== MYDGF, Myeloid-derived growth factor in Homo sapiens (entries 1 to 279 of 1116) ==

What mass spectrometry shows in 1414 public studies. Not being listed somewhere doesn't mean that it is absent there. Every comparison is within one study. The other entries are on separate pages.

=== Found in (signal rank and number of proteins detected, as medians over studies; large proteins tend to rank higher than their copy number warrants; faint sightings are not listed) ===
- QH cells; rank 89 of 3500 (1 study)
- prostate cancer organoids; rank 130 of 7100 (1 study)
- Hep3B2.1-7 cells; rank 170 of 6600 (1 study)
- 2-cell embryo; rank 200 of 6100 (1 study)
- germinal vesicle oocytes; rank 200 of 6000 (1 study)
- microglia; rank 260 of 7200 (1 study)
- hTERT-BJ-5ta fibroblasts; rank 160 of 2300 (1 study)
- cytotrophoblast progenitor cells; rank 180 of 2900 (1 study)
- TT cells; rank 310 of 8100 (1 study)
- IMR-90 cells; rank 300 of 7500 (1 study)
- endometrial stromal cells; rank 130 of 1300 (1 study)
- myoblasts (Homo sapiens with Zika virus); rank 210 of 3300 (1 study)
- Huh7 cells (Homo sapiens with Poliovirus); rank 160 of 1800 (1 study)
- telencephalic organoids; rank 320 of 5900 (1 study)
- MM.1S cells; rank 320 of 5600 (8 studies, middle half 220 to 600)
- blastocyst; rank 330 of 5800 (1 study)
- OMM2.3 cells; rank 250 of 3300 (1 study)
- 1411H cells; rank 200 of 2100 (1 study)
- metastatic pancreatic ductal adenocarcinoma tumor; rank 370 of 7000 (1 study)
- HFF-1 cells; rank 310 of 4700 (4 studies, 170 to 990)
- Huh-7 Lunet cells; rank 230 of 2700 (1 study)
- LPS141 cells; rank 370 of 6600 (1 study)
- Huh7 cells (Homo sapiens with Dengue virus); rank 200 of 1800 (1 study)
- HCC1937 cells; rank 300 of 4100 (1 study)
- bone marrow stromal cells; rank 250 of 2800 (2 studies, 200 to 300)
- exocrine pancreas; rank 360 of 5800 (2 studies)
- MDA-MB-415 cells; rank 300 of 4000 (1 study)
- EA.hy926 cells; rank 430 of 7900 (2 studies, 300 to 560)
- brain organoids (Homo sapiens with Oropouche virus); rank 360 of 5200 (1 study)
- iPSC-derived endothelial cells; rank 400 of 6700 (1 study)
- MV4-11 cells; rank 400 of 6300 (6 studies, 160 to 1400)
- mammary epithelial and breast cancer cell lines; rank 330 of 4300 (1 study)
- double-positive cells; rank 390 of 5800 (1 study)
- placenta; rank 210 of 1600 (3 studies, 180 to 340)
- bone marrow plasma cells; rank 370 of 4900 (2 studies, 120 to 620)
- neurons; rank 400 of 5800 (1 study)
- PANC-1 and stellate cell co-culture; rank 250 of 2200 (1 study)
- coronary artery endothelial cells; rank 330 of 3900 (4 studies, 160 to 1300)
- SK-MEL-147 cells; rank 480 of 8000 (1 study)
- Huh7 cells (Homo sapiens with Severe acute respiratory syndrome coronavirus 2); rank 410 of 5900 (2 studies, 220 to 610)
- testicular peritubular cells; rank 280 of 2600 (2 studies, 220 to 330)
- pancreatic stellate cells; rank 280 of 2600 (2 studies, 45 to 510)
- cardiac fibroblasts; rank 310 of 3200 (2 studies, 240 to 390)
- Flp-In 293 cells; rank 490 of 7700 (1 study)
- primary hepatocytes; rank 400 of 4900 (3 studies, 370 to 600)
- skin fibroblasts; rank 370 of 4100 (8 studies, middle half 270 to 590)
- iPSC-derived astrocytes; rank 470 of 6800 (4 studies, 370 to 1400)
- mature monocyte-derived dendritic cells (Homo sapiens with human herpesvirus 1); rank 350 of 3800 (1 study)
- Merkel cell carcinoma xenograft tumor (Homo sapiens with Mus musculus); rank 600 of 11000 (1 study)
- hepatic stellate cells; rank 470 of 6400 (1 study)
- choroid plexus organoids; rank 470 of 6300 (1 study)
- dermal fibroblasts; rank 440 of 5300 (10 studies, middle half 220 to 850)
- cortex-derived Silk-Ovarioids; rank 140 of 580 (1 study)
- medulla-derived Silk-Ovarioids; rank 150 of 580 (1 study)
- mature monocyte-derived dendritic cells (Homo sapiens with human herpesvirus 2); rank 380 of 3800 (1 study)
- CuFi-5 cells; rank 370 of 3700 (1 study)
- teratoma; rank 360 of 3400 (1 study)
- monocyte-derived mature dendritic cells (Homo sapiens with Human alphaherpesvirus 1); rank 390 of 3900 (1 study)
- mesenchymal stem cells; rank 440 of 4800 (4 studies, 300 to 1800)
- WI-38 cells; rank 320 of 2500 (1 study)
- SNU-423 cells; rank 520 of 6600 (1 study)
- NLF cells; rank 380 of 3600 (1 study)
- BLM cells; rank 560 of 7700 (1 study)
- LP-1 cells; rank 580 of 8100 (1 study)
- olfactory neuroepithelial cells; rank 350 of 2900 (1 study)
- valve interstitial cells; rank 560 of 7600 (1 study)
- 293T cells (Homo sapiens with Severe acute respiratory syndrome coronavirus 2); rank 560 of 7600 (1 study)
- Hs68 cells; rank 220 of 1200 (1 study)
- OCI cells; rank 350 of 2900 (1 study)
- articular chondrocytes; rank 420 of 4000 (2 studies, 270 to 560)
- HK-2 cells; rank 450 of 4600 (2 studies, 200 to 690)
- differentiated neural progenitor cells; rank 510 of 5900 (1 study)
- mature monocyte-derived dendritic cells; rank 410 of 3800 (1 study)
- tumor-associated macrophages; rank 460 of 4700 (2 studies, 240 to 680)
- bone marrow mesenchymal progenitor cells; rank 410 of 3500 (1 study)
- bone marrow mesenchymal stem cells; rank 440 of 4000 (3 studies, 220 to 1300)
- KMS-34 cells; rank 470 of 4700 (1 study)
- monocyte-derived mature dendritic cells (Homo sapiens with Human alphaherpesvirus 2); rank 430 of 3900 (1 study)
- BEAS-2B cells; rank 500 of 5100 (2 studies, 490 to 520)
- intestinal organoid monolayers (Homo sapiens with microbial community); rank 560 of 6300 (1 study)
- MOLM-13 cells; rank 540 of 5800 (3 studies, 480 to 1400)
- trophectoderm stem cells; rank 390 of 3000 (1 study)
- SW1463 cells; rank 670 of 8600 (1 study)
- NBL-S cells; rank 450 of 3900 (1 study)
- prostate cancer cells; rank 670 of 8400 (2 studies, 570 to 760)
- umbilical vein endothelial cells; rank 470 of 4100 (6 studies, 260 to 880)
- menstrual blood-derived mesenchymal stem cells; rank 260 of 1300 (1 study)
- monocyte-derived mature dendritic cells; rank 460 of 3900 (1 study)
- BT40 cells; rank 500 of 4600 (1 study)
- SK-MEL-239 cells; rank 510 of 4700 (1 study)
- SGBS preadipocytes; rank 380 of 2600 (1 study)
- cholangiocytes; rank 650 of 7500 (1 study)
- cultured adipocytes; rank 580 of 6000 (1 study)
- LNCaP AI cells; rank 620 of 6700 (1 study)
- monocyte-derived macrophages; rank 540 of 5000 (8 studies, middle half 240 to 840)
- lung adenocarcinoma cells; rank 580 of 5600 (3 studies, 570 to 1800)
- Huh7 cells (Homo sapiens with SARS coronavirus); rank 620 of 6500 (1 study)
- PC-3 cells; rank 620 of 6400 (9 studies, middle half 500 to 680)
- dental pulp stem cells; rank 520 of 4400 (1 study)
- HEK293 Flp-In cells; rank 720 of 8400 (1 study)
- SK-MEL-2 cells; rank 640 of 6600 (1 study)
- 451Lu cells; rank 500 of 4000 (1 study)
- Calu-3 cells; rank 690 of 7400 (2 studies, 440 to 940)
- HUVEC; rank 630 of 6300 (6 studies, 130 to 960)
- RPMI-8226 cells; rank 560 of 4900 (3 studies, 190 to 650)
- iPSC-derived dopaminergic neurons; rank 750 of 8800 (1 study)
- NCH82 cells; rank 410 of 2600 (1 study)
- KM12C cells; rank 660 of 6800 (1 study)
- OPM-2 cells; rank 730 of 8100 (1 study)
- WM239A cells; rank 690 of 7200 (1 study)
- BJ-5ta cells; rank 660 of 6400 (1 study)
- low-grade serous ovarian cancer cells; rank 480 of 3400 (1 study)
- OVCAR-8 cells; rank 640 of 6000 (3 studies, 400 to 3100)
- pancreatic duct-like organoids; rank 590 of 5200 (2 studies, 550 to 630)
- N/TERT-1 keratinocytes; rank 680 of 6900 (1 study)
- adipose-derived stem cells; rank 460 of 3100 (1 study)
- jejunal enteroids; rank 680 of 6700 (1 study)
- Huh7 cells; rank 700 of 7200 (11 studies, middle half 410 to 1200)
- HepG2 cells; rank 640 of 5800 (21 studies, middle half 510 to 810)
- low-grade serous ovarian carcinoma cell lines; rank 620 of 5500 (1 study)
- KM12SM cells; rank 680 of 6700 (1 study)
- RCC4 cells; rank 670 of 6300 (1 study)
- placenta barrier model; rank 700 of 7000 (1 study)
- aortic valve; rank 520 of 3800 (1 study)
- MRC-5 cells (Homo sapiens with Simian adenovirus Y25 with Severe acute respiratory syndrome coronavirus 2); rank 650 of 5900 (1 study)
- iPSC-derived microglia; rank 590 of 4800 (4 studies, 340 to 800)
- Ewing sarcoma cells; rank 730 of 7300 (1 study)
- gingival epithelial cells; rank 290 of 1100 (1 study)
- HSMM-C3 cells; rank 550 of 4100 (1 study)
- AC16 cells; rank 690 of 6500 (2 studies, 600 to 790)
- BE(2)-C cells; rank 640 of 5400 (2 studies, 420 to 850)
- 3D bone model; rank 500 of 3300 (1 study)
- lymphoma cell lines; rank 840 of 9100 (1 study)
- CD8+ T cell clones; rank 470 of 2800 (1 study)
- Huh7 cells (Homo sapiens with Zika virus); rank 370 of 1800 (1 study)
- NCI-H1975 cells; rank 650 of 5500 (2 studies, 400 to 900)
- skin-derived mast cells; rank 560 of 4100 (1 study)
- vertebral bone marrow; rank 240 of 760 (1 study)
- low-density neutrophils; rank 510 of 3200 (1 study)
- iPSC-derived macrophages; rank 600 of 4500 (4 studies, 400 to 2200)
- osteoblasts; rank 760 of 7100 (1 study)
- pancreatic tumor; rank 650 of 5100 (4 studies, 490 to 1500)
- cultured cancer cells; rank 840 of 8300 (1 study)
- DU145 cells; rank 720 of 6200 (2 studies, 460 to 980)
- pericytes; rank 740 of 6500 (1 study)
- PC-3 and PC-3M cells; rank 470 of 2600 (1 study)
- granulosa cells; rank 580 of 4000 (4 studies, 280 to 1900)
- SK-N-BE(2)-C cells; rank 640 of 4700 (1 study)
- HFF-1 cells (Homo sapiens with Monkeypox virus); rank 510 of 3000 (1 study)
- meningioma; rank 430 of 2100 (1 study)
- alveolar type 2 epithelial cells; rank 480 of 2600 (1 study)
- leukemic stem/progenitor cells; rank 830 of 7800 (1 study)
- Panc 10.05 cells; rank 700 of 5500 (1 study)
- H1792 cells; rank 510 of 2900 (1 study)
- Hs 578T cells; rank 710 of 5600 (2 studies, 440 to 990)
- A431 cells; rank 750 of 6200 (4 studies, 320 to 1400)
- HMEC-1 cells; rank 550 of 3300 (1 study)
- articular cartilage; rank 600 of 3800 (2 studies, 320 to 870)
- HPNE cells; rank 680 of 4900 (1 study)
- OKF6/TERT1 cells; rank 620 of 4100 (1 study)
- MRC-5 cells; rank 580 of 3500 (3 studies, 310 to 640)
- NCI-H292 cells; rank 750 of 6000 (1 study)
- aortic endothelial cells; rank 760 of 6100 (2 studies, 490 to 1000)
- EGI-1 cells; rank 740 of 5800 (1 study)
- fibroblasts; rank 740 of 5700 (6 studies, 120 to 2000)
- H1299 cells; rank 840 of 7300 (3 studies, 720 to 1800)
- A-498 cells; rank 720 of 5300 (2 studies, 640 to 810)
- luminal progenitor cells; rank 760 of 5800 (1 study)
- THP-1 macrophages; rank 620 of 4000 (10 studies, middle half 500 to 860)
- semen; rank 420 of 1800 (1 study)
- CD34+ hematopoietic stem/progenitor cells; rank 830 of 7000 (1 study)
- cardiac microtissue; rank 570 of 3300 (1 study)
- macrophages; rank 620 of 3900 (1 study)
- DKFZ-BT66 cells; rank 760 of 5700 (1 study)
- LX-2 cells; rank 860 of 7300 (2 studies, 280 to 1400)
- HFF-1 cells (Homo sapiens with Human betaherpesvirus 5); rank 720 of 5100 (1 study)
- metastatic tumor; rank 460 of 2100 (1 study)
- cartilage chondrocytes; rank 570 of 3100 (1 study)
- dermal lymphatic endothelial cells; rank 700 of 4600 (1 study)
- ECRF24 cells; rank 590 of 3300 (1 study)
- T-ALL cells; rank 710 of 4800 (2 studies, 500 to 920)
- HLE-B3 cells; rank 700 of 4600 (1 study)
- jejunal enterocytes; rank 810 of 6200 (1 study)
- colon goblet cells; rank 850 of 6800 (1 study)
- cardiac endothelial cells; rank 950 of 8400 (1 study)
- pancreatic cancer cell lines; rank 610 of 3500 (1 study)
- HepAD38 cells; rank 690 of 4400 (1 study)
- GAMG cells; rank 870 of 7000 (2 studies, 810 to 920)
- SK-MEL-28 cells; rank 870 of 7000 (2 studies, 550 to 1200)
- head and neck squamous cell carcinoma tumor; rank 1000 of 9200 (1 study)
- myoblasts; rank 540 of 2700 (2 studies, 250 to 830)
- SNU-387 cells; rank 840 of 6300 (2 studies, 450 to 1200)
- MD55A3 cells; rank 920 of 7700 (1 study)
- blood outgrowth endothelial cells; rank 960 of 8300 (1 study)
- MUTZ-3 cells; rank 680 of 4200 (1 study)
- thoracic aorta; rank 870 of 6800 (1 study)
- HL-60 cells; rank 720 of 4600 (6 studies, 490 to 2200)
- AC16 cells (Homo sapiens with Severe acute respiratory syndrome coronavirus 2); rank 700 of 4400 (1 study)
- iPSC-derived skeletal muscle cells; rank 360 of 1200 (1 study)
- neural progenitor cells; rank 810 of 5700 (5 studies, 490 to 1400)
- liver sinusoidal endothelial cells; rank 890 of 6800 (1 study)
- liver endothelial cells; rank 990 of 8400 (1 study)
- patient-derived glioblastoma cells; rank 690 of 4100 (1 study)
- OE33 cells; rank 730 of 4600 (2 studies, 400 to 1100)
- 293T cells; rank 790 of 5400 (2 studies, 550 to 1000)
- iPSC-derived midbrain dopaminergic neurons; rank 900 of 6800 (2 studies, 250 to 1500)
- HepaRG cells; rank 520 of 2200 (3 studies, 490 to 1200)
- Huh7 cells (Homo sapiens with MERS coronavirus); rank 910 of 6900 (1 study)
- 143B cells; rank 740 of 4500 (1 study)
- Caki-2 cells; rank 500 of 2100 (2 studies, 460 to 540)
- bone marrow; rank 690 of 3800 (2 studies, 290 to 1100)
- OECM-1 cells; rank 910 of 6700 (1 study)
- LGG275 astrocytoma cells; rank 810 of 5300 (1 study)
- fibroblasts (Homo sapiens with human cytomegalovirus); rank 900 of 6600 (1 study)
- N/TERT keratinocytes; rank 760 of 4700 (1 study)
- RERF-LC-KJ cells; rank 640 of 3300 (1 study)
- HFFF2 cells (Homo sapiens with Human betaherpesvirus 5); rank 920 of 6800 (1 study)
- HSC-6 cells; rank 640 of 3200 (1 study)
- sonicate fluid; rank 480 of 1900 (2 studies, 320 to 650)
- stratum corneum; rank 670 of 3500 (1 study)
- CD4+ CAR-T cells; rank 800 of 5100 (1 study)
- hepatic progenitor cells; rank 650 of 3400 (1 study)
- pancreatic islets; rank 770 of 4700 (3 studies, 380 to 1000)
- coronary artery smooth muscle cells; rank 680 of 3600 (2 studies, 570 to 790)
- olfactory mucosa; rank 650 of 3300 (1 study)
- PEO1 cells; rank 900 of 6300 (1 study)
- BT-20 cells; rank 890 of 6000 (2 studies, 470 to 1300)
- fibroblasts (Homo sapiens with Human betaherpesvirus 5); rank 950 of 6900 (1 study)
- foreskin fibroblasts; rank 630 of 3000 (3 studies, 420 to 790)
- ARPE-19 cells; rank 930 of 6600 (2 studies, 550 to 1300)
- THP-1 macrophages (Homo sapiens with Vaccinia virus); rank 980 of 7200 (1 study)
- AGS cells; rank 840 of 5300 (3 studies, 720 to 920)
- QBI-293 cells; rank 970 of 7000 (1 study)
- lung; rank 730 of 3900 (8 studies, middle half 480 to 870)
- SUM159PT cells; rank 870 of 5600 (6 studies, 240 to 2000)
- NCI-H23 cells; rank 860 of 5400 (2 studies, 400 to 1300)
- circulating osteoprogenitor cells; rank 630 of 2900 (1 study)
- SH-SY5Y cells; rank 1000 of 7300 (14 studies, middle half 700 to 1800)
- myotubes; rank 600 of 2500 (3 studies, 510 to 750)
- hepatocytes; rank 710 of 3500 (7 studies, 490 to 910)
- dentate gyrus; rank 830 of 4900 (1 study)
- bone marrow mesenchymal stromal cells; rank 830 of 4800 (2 studies, 260 to 1400)
- brain endothelial cells; rank 1100 of 8500 (1 study)
- MM6 cells; rank 920 of 5900 (1 study)
- triple-negative breast cancer cells; rank 580 of 2300 (1 study)
- RD cells; rank 1100 of 7700 (2 studies, 840 to 1300)
- colorectal cancer organoids; rank 830 of 4600 (4 studies, 340 to 3100)
- jejunal mucosa; rank 980 of 6400 (1 study)
- THP-1 cells; rank 850 of 4800 (17 studies, middle half 510 to 1300)
- epidermal keratinocytes; rank 560 of 2100 (2 studies, 470 to 660)
- HEK293 cells; rank 910 of 5500 (51 studies, middle half 700 to 1500)
- liver metastasis; rank 1000 of 7000 (1 study)
- SK-N-SH cells; rank 700 of 3300 (1 study)
- Calu-3 cells (Homo sapiens with Severe acute respiratory syndrome coronavirus 2); rank 1100 of 7400 (4 studies, 610 to 2400)
- MNT-1 cells; rank 930 of 5800 (2 studies, 720 to 1100)
- SK-N-SH cells (Homo sapiens with Japanese encephalitis virus); rank 700 of 3200 (1 study)
- HFFF-TERT fibroblasts (Homo sapiens with Vaccinia virus); rank 1000 of 6900 (2 studies, 930 to 1100)
- melanoma; rank 1100 of 7300 (3 studies, 430 to 2500)
- NCI-H2030 cells; rank 930 of 5600 (2 studies, 550 to 1300)
- MDA-MB-231 cells; rank 800 of 4100 (40 studies, middle half 650 to 1200)
- SK-N-SH cells (Homo sapiens with Severe acute respiratory syndrome coronavirus 2); rank 850 of 4600 (1 study)
- keratinocytes; rank 790 of 4100 (6 studies, 400 to 1100)
- HT-29 cells; rank 1100 of 7100 (6 studies, 880 to 2500)
- HFFF-TERT fibroblasts; rank 1000 of 6900 (2 studies, 920 to 1200)
- hepatocyte-like cells; rank 720 of 3300 (1 study)
- DKFZ-BT40 cells; rank 940 of 5600 (1 study)
- astrocytes (Homo sapiens with Human immunodeficiency virus 1 with Severe acute respiratory syndrome coronavirus 2); rank 940 of 5600 (1 study)
- astrocytes (Homo sapiens with Severe acute respiratory syndrome coronavirus 2); rank 940 of 5600 (1 study)
- Ishikawa cells; rank 920 of 5400 (2 studies, 590 to 1300)
- Ramos cells; rank 940 of 5500 (4 studies, 410 to 1400)
- HK-2 cells (Homo sapiens with Severe acute respiratory syndrome coronavirus 2); rank 830 of 4300 (1 study)
- AMO-1 cells; rank 800 of 3900 (2 studies, 630 to 960)
- Panc-1 cells; rank 970 of 5900 (7 studies, 400 to 2000)
- Mono-Mac-6 cells; rank 980 of 6000 (1 study)
- BT-549 cells; rank 980 of 5900 (4 studies, 220 to 1200)
- LN-229 cells; rank 570 of 2000 (2 studies, 450 to 680)
- pancreatic ductal adenocarcinoma xenograft (Homo sapiens with Mus musculus); rank 680 of 2800 (1 study)
- prostate; rank 640 of 2500 (3 studies, 520 to 760)
- limbal epithelial stem cells; rank 820 of 4100 (1 study)